Sus scrofa TPPP, Tubulin polymerization promoting protein

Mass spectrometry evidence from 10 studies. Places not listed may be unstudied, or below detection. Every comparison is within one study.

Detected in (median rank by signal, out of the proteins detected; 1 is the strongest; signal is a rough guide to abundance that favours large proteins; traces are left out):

- cerebral cortex  rank 72 of 4600 (1 study)
- caudate nucleus  rank 81 of 5100 (1 study)
- lung  rank 1500 of 6100 (1 study)
- lung  rank 990 of 2800 (2 studies, 560 to 1400)
- pituitary gland  rank 1600 of 6400 (1 study)
- longissimus dorsi muscle  rank 2000 of 5100 (1 study)
- heart left ventricle  rank 1700 of 3500 (1 study)
- lung lower lobe  rank 1800 of 3200 (1 study)
- lung upper lobe  rank 1900 of 2900 (1 study)
- endometrium  rank 2600 of 5100 (1 study)
- proximal colon  rank 2200 of 3500 (1 study)